== Rab38 – Ras-related protein Rab in Rattus norvegicus ==

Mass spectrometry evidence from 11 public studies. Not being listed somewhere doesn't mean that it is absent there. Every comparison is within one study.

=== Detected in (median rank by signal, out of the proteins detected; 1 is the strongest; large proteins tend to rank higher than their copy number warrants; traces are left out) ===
• R28 cells [rank 2000 of 4200 (1 study)]
• NR8383 cells [rank 2600 of 6000 (1 study)]
• kidney tubules [rank 2800 of 5900 (1 study)]
• glomerulus [rank 2900 of 6200 (1 study)]
• liver [rank 2700 of 4600 (3 studies, 2600 to 2800)]
• neurointermediate lobe of pituitary [rank 4400 of 7800 (1 study)]

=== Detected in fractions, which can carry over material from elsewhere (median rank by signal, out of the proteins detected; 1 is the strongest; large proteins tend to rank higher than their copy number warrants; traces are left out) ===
• liver, microsomes [rank 1300 of 5400 (1 study)]

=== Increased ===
• angiotumoroid (tumor cells plus microvascular fragments) vs tumor cell spheroid — angiotumoroids of primary rat breast tumor cells co-cultured with adipose-derived microvascular fragments in low-attachment culture vs spheroids of primary rat breast tumor cells grown in low-attachment culture — 1.5× (n=4)
• NHE6 knockout vs wild type — hippocampus of 8.5-month-old male rats — 1.6× (n=7)
• cryoapplication spinal cord injury site vs intact (15 h) — spinal cord of adult Sprague-Dawley rats — 2.1× (n=2)